== Rattus norvegicus Centriolar coiled-coil protein 110 (Ccp110) [A0A8I5ZT05] ==

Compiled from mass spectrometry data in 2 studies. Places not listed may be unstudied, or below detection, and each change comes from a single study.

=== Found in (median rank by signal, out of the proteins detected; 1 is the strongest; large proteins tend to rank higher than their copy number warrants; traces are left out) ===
• spermatocytes: rank 2700 of 4300 (1 study)
• INS-1E cells: rank 4200 of 10000 (1 study)
• spermatids: rank 2900 of 4200 (1 study)

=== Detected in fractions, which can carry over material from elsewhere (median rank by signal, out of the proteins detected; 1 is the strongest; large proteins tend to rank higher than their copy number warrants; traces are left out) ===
• INS-1E cells, nucleus: rank 2200 of 9300 (1 study)

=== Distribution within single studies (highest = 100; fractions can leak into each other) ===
• fractions of INS-1E cells: nucleus 100, cytoplasm 52, membranes 34, whole 34

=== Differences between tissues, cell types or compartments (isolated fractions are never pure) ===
• Rattus norvegicus INS-1E cells; nucleus vs total lysate: 2.8x higher (n=3)